MIP14548p (Psc), Drosophila melanogaster

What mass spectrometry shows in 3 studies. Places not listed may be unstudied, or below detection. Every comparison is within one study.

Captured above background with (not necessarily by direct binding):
  NTAP-Ph pull-down vs mock pull-down, in anti-protein A pull-downs from cryo-milled Drosophila melanogaster embryos: 66x (n=3)
  anti-dCoREST pull-down vs IgG control, in anti-dCoREST pull-downs from nuclear extracts of Drosophila melanogaster S2 cells: quantified only in anti-dCoREST (n=4)

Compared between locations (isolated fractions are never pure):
  jump muscle vs flight muscle, in Drosophila melanogaster: 4.3x higher (n=2)